## Vitis vinifera VIT_10s0116g01610 (L-ascorbate oxidase-like) [E0CVR9]

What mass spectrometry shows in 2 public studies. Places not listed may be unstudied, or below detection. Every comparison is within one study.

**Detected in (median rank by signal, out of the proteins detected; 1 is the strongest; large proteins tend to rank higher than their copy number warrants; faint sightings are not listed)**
- leaf petiole [rank 2700 of 3900 (1 study)]

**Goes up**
- berry mesocarp of Niagara Rosada grapevine; post-veraison vs pre-veraison: 1.7-fold (n=3)
- berry mesocarp of Niagara Rosada grapevine; post-veraison vs veraison: 2.3-fold (n=3)